Title: F11 (Coagulation factor XI) in Bos taurus

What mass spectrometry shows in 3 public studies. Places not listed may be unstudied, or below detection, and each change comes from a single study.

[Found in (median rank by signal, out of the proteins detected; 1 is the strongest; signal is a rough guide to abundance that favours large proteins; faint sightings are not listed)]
blood serum — rank 130 of 400 (1 study)
myoblasts — rank 1600 of 4800 (1 study)

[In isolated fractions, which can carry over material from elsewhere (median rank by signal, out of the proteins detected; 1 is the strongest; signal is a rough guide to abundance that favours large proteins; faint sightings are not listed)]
fetal bovine serum, small extracellular vesicles — rank 230 of 800 (1 study)

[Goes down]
heat inactivation after EV depletion vs heat inactivation before EV depletion [small extracellular vesicles isolated by ultracentrifugation from foetal bovine serum]: 1.8× (n=3)
conventional differentiation medium vs undifferentiated myoblasts in myoblast medium [primary bovine myoblast lines derived from skeletal muscle and expanded in culture]: 2.5× (n=2)